Title: Danio rerio cab39l1 (Cab39 protein)

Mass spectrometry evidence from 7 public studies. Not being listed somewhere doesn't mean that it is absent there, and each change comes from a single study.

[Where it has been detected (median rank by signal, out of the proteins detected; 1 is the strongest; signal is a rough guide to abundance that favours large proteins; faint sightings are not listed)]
- PAC2 cells; no. 730 of 6400 (1 study)
- gastrointestinal tract; no. 760 of 1700 (1 study)
- larva; no. 2100 of 6000 (1 study)
- sperm; no. 2100 of 4700 (1 study)
- eye; no. 1700 of 2700 (1 study)
- atrium; no. 3100 of 5300 (1 study)
- larval trunk; no. 3600 of 5700 (1 study)

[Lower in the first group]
- zebrafish PAC2 embryonic cell line cultured cells; day 14 (stationary phase) vs day 8 (exponential phase): 1.6x (n=4)